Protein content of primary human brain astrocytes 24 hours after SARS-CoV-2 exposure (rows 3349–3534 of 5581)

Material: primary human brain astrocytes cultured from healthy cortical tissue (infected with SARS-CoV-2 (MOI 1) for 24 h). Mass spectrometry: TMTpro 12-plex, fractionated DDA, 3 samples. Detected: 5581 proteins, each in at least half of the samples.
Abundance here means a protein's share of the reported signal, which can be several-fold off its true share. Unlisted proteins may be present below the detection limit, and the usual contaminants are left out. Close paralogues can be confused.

3349. ADAMTSL1 (ADAMTS-like protein 1) [Q8N6G6] [26 ppm]
3350. PANX1 (Pannexin-1) [Q96RD7] [26 ppm]
3351. DTNA (Dystrobrevin alpha) [Q9Y4J8] [26 ppm]
3352. PRPF38A (Pre-mRNA-splicing factor 38A) [Q8NAV1] [26 ppm]
3353. TRIM4 (E3 ubiquitin-protein ligase TRIM4) [Q9C037] [26 ppm]
3354. RPLP1 (Large ribosomal subunit protein P1) [P05386] [26 ppm]
3355. UBA5 (Ubiquitin-like modifier-activating enzyme 5) [Q9GZZ9] [26 ppm]
3356. EXOSC8 (Exosome complex component RRP43) [Q96B26] [26 ppm]
3357. EPB41 (Protein 4.1) [P11171] [26 ppm]
3358. TMEM263 (Transmembrane protein 263) [Q8WUH6] [26 ppm]
3359. STK39 (STE20/SPS1-related proline-alanine-rich protein kinase) [Q9UEW8] [25 ppm]
3360. C1orf198 (Uncharacterized protein C1orf198) [Q9H425] [25 ppm]
3361. AAK1 (AP2-associated protein kinase 1) [Q2M2I8] [25 ppm]
3362. ABHD6 (Monoacylglycerol lipase ABHD6) [Q9BV23] [25 ppm]
3363. STAMBP (STAM-binding protein) [O95630] [25 ppm]
3364. WARS2 (Tryptophan--tRNA ligase, mitochondrial) [Q9UGM6] [25 ppm]
3365. PDCD4 (Programmed cell death protein 4) [Q53EL6] [25 ppm]
3366. CFI (Complement factor I) [P05156] [25 ppm]
3367. SLC2A6 (Solute carrier family 2, facilitated glucose transporter member 6) [Q9UGQ3] [25 ppm]
3368. VEZT (Vezatin) [Q9HBM0] [25 ppm]
3369. PITHD1 (PITH domain-containing protein 1) [Q9GZP4] [25 ppm]
3370. LSM14A (Protein LSM14 homolog A) [Q8ND56] [25 ppm]
3371. GCC1 (GRIP and coiled-coil domain-containing protein 1) [Q96CN9] [25 ppm]
3372. ARFIP2 (Arfaptin-2) [P53365] [25 ppm]
3373. ZC3H7A (Zinc finger CCCH domain-containing protein 7A) [Q8IWR0] [25 ppm]
3374. HMG20A (High mobility group protein 20A) [Q9NP66] [25 ppm]
3375. PIPOX (Peroxisomal sarcosine oxidase) [Q9P0Z9] [25 ppm]
3376. SLC39A6 (Zinc transporter ZIP6) [Q13433] [25 ppm]
3377. TIMP3 (Metalloproteinase inhibitor 3) [P35625] [25 ppm]
3378. SERPINB1 (Leukocyte elastase inhibitor) [P30740] [25 ppm]
3379. EIF4E2 (Eukaryotic translation initiation factor 4E type 2) [O60573] [25 ppm]
3380. PIK3R4 (Phosphoinositide 3-kinase regulatory subunit 4) [Q99570] [25 ppm]
3381. MT-CO3 (Cytochrome c oxidase subunit 3) [P00414] [25 ppm]
3382. POLB (DNA polymerase beta) [P06746] [25 ppm]
3383. PXYLP1 (2-phosphoxylose phosphatase 1) [Q8TE99] [25 ppm]
3384. DYNLT1 (Dynein light chain Tctex-type 1) [P63172] [25 ppm]
3385. TRIP10 (Cdc42-interacting protein 4) [Q15642] [25 ppm]
3386. VPS16 (Vacuolar protein sorting-associated protein 16 homolog) [Q9H269] [25 ppm]
3387. TXN2 (Thioredoxin, mitochondrial) [Q99757] [25 ppm]
3388. PIGG (GPI ethanolamine phosphate transferase 2, catalytic subunit) [Q5H8A4] [25 ppm]
3389. YTHDF3 (YTH domain-containing family protein 3) [Q7Z739] [25 ppm]
3390. USP4 (Ubiquitin carboxyl-terminal hydrolase 4) [Q13107] [25 ppm]
3391. INTS5 (Integrator complex subunit 5) [Q6P9B9] [25 ppm]
3392. SCYL2 (SCY1-like protein 2) [Q6P3W7] [25 ppm]
3393. MAP2K3 (Dual specificity mitogen-activated protein kinase kinase 3) [P46734] [25 ppm]
3394. SV2A (Synaptic vesicle glycoprotein 2A) [Q7L0J3] [25 ppm]
3395. RELA (Transcription factor p65) [Q04206] [25 ppm]
3396. UBXN7 (UBX domain-containing protein 7) [O94888] [25 ppm]
3397. FAM114A2 (Protein FAM114A2) [Q9NRY5] [25 ppm]
3398. MICALL2 (MICAL-like protein 2) [Q8IY33] [25 ppm]
3399. CCDC25 (Coiled-coil domain-containing protein 25) [Q86WR0] [25 ppm]
3400. PBDC1 (Protein PBDC1) [Q9BVG4] [25 ppm]
3401. ATPAF1 (ATP synthase mitochondrial F1 complex assembly factor 1) [Q5TC12] [25 ppm]
3402. CLDN11 (Claudin-11) [O75508] [25 ppm]
3403. CADM4 (Cell adhesion molecule 4) [Q8NFZ8] [25 ppm]
3404. HERC4 (Probable E3 ubiquitin-protein ligase HERC4) [Q5GLZ8] [25 ppm]
3405. TLE1 (Transducin-like enhancer protein 1) [Q04724] [25 ppm]
3406. ABLIM1 (Actin-binding LIM protein 1) [O14639] [25 ppm]
3407. CAPN5 (Calpain-5) [O15484] [25 ppm]
3408. PQBP1 (Polyglutamine-binding protein 1) [O60828] [25 ppm]
3409. MAPRE3 (Microtubule-associated protein RP/EB family member 3) [Q9UPY8] [25 ppm]
3410. MGAT4B (Alpha-1,3-mannosyl-glycoprotein 4-beta-N-acetylglucosaminyltransferase B) [Q9UQ53] [24 ppm]
3411. QPRT (Nicotinate-nucleotide pyrophosphorylase [carboxylating]) [Q15274] [24 ppm]
3412. ATP6V1G1 (V-type proton ATPase subunit G 1) [O75348] [24 ppm]
3413. DDX52 (Probable ATP-dependent RNA helicase DDX52) [Q9Y2R4] [24 ppm]
3414. RPP30 (Ribonuclease P protein subunit p30) [P78346] [24 ppm]
3415. IGFBP3 (Insulin-like growth factor-binding protein 3) [P17936] [24 ppm]
3416. NHLRC2 (NHL repeat-containing protein 2) [Q8NBF2] [24 ppm]
3417. SLC12A7 (Solute carrier family 12 member 7) [Q9Y666] [24 ppm]
3418. RBM19 (Probable RNA-binding protein 19) [Q9Y4C8] [24 ppm]
3419. CFDP1 (Craniofacial development protein 1) [Q9UEE9] [24 ppm]
3420. ZC3H4 (Zinc finger CCCH domain-containing protein 4) [Q9UPT8] [24 ppm]
3421. TMEM41A (Transmembrane protein 41A) [Q96HV5] [24 ppm]
3422. ECSIT (Evolutionarily conserved signaling intermediate in Toll pathway, mitochondrial) [Q9BQ95] [24 ppm]
3423. SMDT1 (Essential MCU regulator, mitochondrial) [Q9H4I9] [24 ppm]
3424. RUFY2 (RUN and FYVE domain-containing protein 2) [Q8WXA3] [24 ppm]
3425. SIPA1L1 (Signal-induced proliferation-associated 1-like protein 1) [O43166] [24 ppm]
3426. MRPL49 (Large ribosomal subunit protein mL49) [Q13405] [24 ppm]
3427. HSD17B8 ((3R)-3-hydroxyacyl-CoA dehydrogenase) [Q92506] [24 ppm]
3428. DYNLRB1 (Dynein light chain roadblock-type 1) [Q9NP97] [24 ppm]
3429. PEX3 (Peroxisomal biogenesis factor 3) [P56589] [24 ppm]
3430. PDXK (Pyridoxal kinase) [O00764] [24 ppm]
3431. TRPV2 (Transient receptor potential cation channel subfamily V member 2) [Q9Y5S1] [24 ppm]
3432. ZNF346 (Zinc finger protein 346) [Q9UL40] [24 ppm]
3433. RUNX2 (Runt-related transcription factor 2) [Q13950] [24 ppm]
3434. CASP3 (Caspase-3) [P42574] [24 ppm]
3435. ANK3 (Ankyrin-3) [Q12955] [24 ppm]
3436. TRMT112 (Multifunctional methyltransferase subunit TRM112-like protein) [Q9UI30] [24 ppm]
3437. ADARB1 (Double-stranded RNA-specific editase 1) [P78563] [24 ppm]
3438. TMEM179B (Transmembrane protein 179B) [Q7Z7N9] [24 ppm]
3439. HBS1L (HBS1-like protein) [Q9Y450] [24 ppm]
3440. CLIC2 (Chloride intracellular channel protein 2) [O15247] [24 ppm]
3441. CCNK (Cyclin-K) [O75909] [24 ppm]
3442. PIP5K1A (Phosphatidylinositol 4-phosphate 5-kinase type-1 alpha) [Q99755] [24 ppm]
3443. CCDC22 (Coiled-coil domain-containing protein 22) [O60826] [24 ppm]
3444. APBB2 (Amyloid beta precursor protein binding family B member 2) [Q92870] [24 ppm]
3445. DDX3Y (ATP-dependent RNA helicase DDX3Y) [O15523] [24 ppm]
3446. TMED3 (Transmembrane emp24 domain-containing protein 3) [Q9Y3Q3] [24 ppm]
3447. PKD2 (Polycystin-2) [Q13563] [24 ppm]
3448. PPFIA1 (Liprin-alpha-1) [Q13136] [24 ppm]
3449. RPL36AL (Ribosomal protein eL42-like) [Q969Q0] [24 ppm]
3450. GBP7 (Guanylate-binding protein 7) [Q8N8V2] [23 ppm]
3451. CNOT10 (CCR4-NOT transcription complex subunit 10) [Q9H9A5] [23 ppm]
3452. CHMP3 (Charged multivesicular body protein 3) [Q9Y3E7] [23 ppm]
3453. BYSL (Bystin) [Q13895] [23 ppm]
3454. XPC (DNA repair protein complementing XP-C cells) [Q01831] [23 ppm]
3455. ITPR1 (Inositol 1,4,5-trisphosphate-gated calcium channel ITPR1) [Q14643] [23 ppm]
3456. MBD3 (Methyl-CpG-binding domain protein 3) [O95983] [23 ppm]
3457. JAM3 (Junctional adhesion molecule C) [Q9BX67] [23 ppm]
3458. AGTRAP (Type-1 angiotensin II receptor-associated protein) [Q6RW13] [23 ppm]
3459. DDX41 (Probable ATP-dependent RNA helicase DDX41) [Q9UJV9] [23 ppm]
3460. ATG7 (Ubiquitin-like modifier-activating enzyme ATG7) [O95352] [23 ppm]
3461. TUBA1A (Tubulin alpha-1A chain) [Q71U36] [23 ppm]
3462. EP300 (Histone acetyltransferase p300) [Q09472] [23 ppm]
3463. GMPPB (Mannose-1-phosphate guanylyltransferase catalytic subunit beta) [Q9Y5P6] [23 ppm]
3464. TBC1D10A (TBC1 domain family member 10A) [Q9BXI6] [23 ppm]
3465. PODXL (Podocalyxin) [O00592] [23 ppm]
3466. RABEP1 (Rab GTPase-binding effector protein 1) [Q15276] [23 ppm]
3467. RAB3D (Ras-related protein Rab-3D) [O95716] [23 ppm]
3468. PKN2 (Serine/threonine-protein kinase N2) [Q16513] [23 ppm]
3469. TINAGL1 (Tubulointerstitial nephritis antigen-like) [Q9GZM7] [23 ppm]
3470. TACC1 (Transforming acidic coiled-coil-containing protein 1) [O75410] [23 ppm]
3471. SIRPA (Tyrosine-protein phosphatase non-receptor type substrate 1) [P78324] [23 ppm]
3472. GSTM2 (Glutathione S-transferase Mu 2) [P28161] [23 ppm]
3473. ABRAXAS2 (BRISC complex subunit Abraxas 2) [Q15018] [23 ppm]
3474. SRGAP2 (SLIT-ROBO Rho GTPase-activating protein 2) [O75044] [23 ppm]
3475. RAB9A (Ras-related protein Rab-9A) [P51151] [23 ppm]
3476. TXNIP (Thioredoxin-interacting protein) [Q9H3M7] [23 ppm]
3477. ARL2 (ADP-ribosylation factor-like protein 2) [P36404] [23 ppm]
3478. RBBP5 (Retinoblastoma-binding protein 5) [Q15291] [23 ppm]
3479. CDIPT (CDP-diacylglycerol--inositol 3-phosphatidyltransferase) [O14735] [23 ppm]
3480. DDX47 (Probable ATP-dependent RNA helicase DDX47) [Q9H0S4] [23 ppm]
3481. NEMP1 (Nuclear envelope integral membrane protein 1) [O14524] [23 ppm]
3482. IMPA1 (Inositol monophosphatase 1) [P29218] [23 ppm]
3483. ANAPC1 (Anaphase-promoting complex subunit 1) [Q9H1A4] [23 ppm]
3484. CTSL (Procathepsin L) [P07711] [23 ppm]
3485. SAMD9 (Sterile alpha motif domain-containing protein 9) [Q5K651] [23 ppm]
3486. EFHD1 (EF-hand domain-containing protein D1) [Q9BUP0] [23 ppm]
3487. VKORC1 (Vitamin K epoxide reductase complex subunit 1) [Q9BQB6] [23 ppm]
3488. ADAMTSL4 (ADAMTS-like protein 4) [Q6UY14] [23 ppm]
3489. SMAP1 (Stromal membrane-associated protein 1) [Q8IYB5] [23 ppm]
3490. ATM (Serine-protein kinase ATM) [Q13315] [23 ppm]
3491. OSBPL3 (Oxysterol-binding protein-related protein 3) [Q9H4L5] [23 ppm]
3492. PAPOLA (Poly(A) polymerase alpha) [P51003] [23 ppm]
3493. SLC12A6 (Solute carrier family 12 member 6) [Q9UHW9] [23 ppm]
3494. NUMB (Protein numb homolog) [P49757] [23 ppm]
3495. RAB11B (Ras-related protein Rab-11B) [Q15907] [23 ppm]
3496. TSPAN6 (Tetraspanin-6) [O43657] [23 ppm]
3497. RAC2 (Ras-related C3 botulinum toxin substrate 2) [P15153] [23 ppm]
3498. EIF6 (Eukaryotic translation initiation factor 6) [P56537] [23 ppm]
3499. LUC7L (Putative RNA-binding protein Luc7-like 1) [Q9NQ29] [23 ppm]
3500. C8orf82 (UPF0598 protein C8orf82) [Q6P1X6] [23 ppm]
3501. KLC2 (Kinesin light chain 2) [Q9H0B6] [23 ppm]
3502. TMA16 (Translation machinery-associated protein 16) [Q96EY4] [22 ppm]
3503. YES1 (Tyrosine-protein kinase Yes) [P07947] [22 ppm]
3504. FSD1 (Fibronectin type III and SPRY domain-containing protein 1) [Q9BTV5] [22 ppm]
3505. ZNF23 (Zinc finger protein 23) [P17027] [22 ppm]
3506. GLT8D1 (Glycosyltransferase 8 domain-containing protein 1) [Q68CQ7] [22 ppm]
3507. PRKACA (cAMP-dependent protein kinase catalytic subunit alpha) [P17612] [22 ppm]
3508. NLRX1 (NLR family member X1) [Q86UT6] [22 ppm]
3509. NDRG1 (Protein NDRG1) [Q92597] [22 ppm]
3510. CEPT1 (Choline/ethanolaminephosphotransferase 1) [Q9Y6K0] [22 ppm]
3511. RNGTT (mRNA-capping enzyme) [O60942] [22 ppm]
3512. NIPBL (Nipped-B-like protein) [Q6KC79] [22 ppm]
3513. TUBA8 (Tubulin alpha-8 chain) [Q9NY65] [22 ppm]
3514. NMES1 (Normal mucosa of esophagus-specific gene 1 protein) [Q9C002] [22 ppm]
3515. MID1 (E3 ubiquitin-protein ligase Midline-1) [O15344] [22 ppm]
3516. PLPBP (Pyridoxal phosphate homeostasis protein) [O94903] [22 ppm]
3517. AGO2 (Protein argonaute-2) [Q9UKV8] [22 ppm]
3518. TRAPPC4 (Trafficking protein particle complex subunit 4) [Q9Y296] [22 ppm]
3519. FAM120C (Constitutive coactivator of PPAR-gamma-like protein 2) [Q9NX05] [22 ppm]
3520. ISCA1 (Iron-sulfur cluster assembly 1 homolog, mitochondrial) [Q9BUE6] [22 ppm]
3521. RIOX1 (Ribosomal oxygenase 1) [Q9H6W3] [22 ppm]
3522. MEAK7 (MTOR-associated protein MEAK7) [Q6P9B6] [22 ppm]
3523. IGFBP5 (Insulin-like growth factor-binding protein 5) [P24593] [22 ppm]
3524. TSSC4 (U5 small nuclear ribonucleoprotein TSSC4) [Q9Y5U2] [22 ppm]
3525. LTBP1 (Latent-transforming growth factor beta-binding protein 1) [Q14766] [22 ppm]
3526. MYCBP2 (E3 ubiquitin-protein ligase MYCBP2) [O75592] [22 ppm]
3527. AZGP1 (Zinc-alpha-2-glycoprotein) [P25311] [22 ppm]
3528. MTARC2 (Mitochondrial amidoxime reducing component 2) [Q969Z3] [22 ppm]
3529. BCKDHB (2-oxoisovalerate dehydrogenase subunit beta, mitochondrial) [P21953] [22 ppm]
3530. ZC3H18 (Zinc finger CCCH domain-containing protein 18) [Q86VM9] [22 ppm]
3531. NOTCH3 (Neurogenic locus notch homolog protein 3) [Q9UM47] [22 ppm]
3532. CACTIN (Splicing factor Cactin) [Q8WUQ7] [22 ppm]
3533. NEK9 (Serine/threonine-protein kinase Nek9) [Q8TD19] [22 ppm]
3534. NSUN4 (5-cytosine rRNA methyltransferase NSUN4) [Q96CB9] [22 ppm]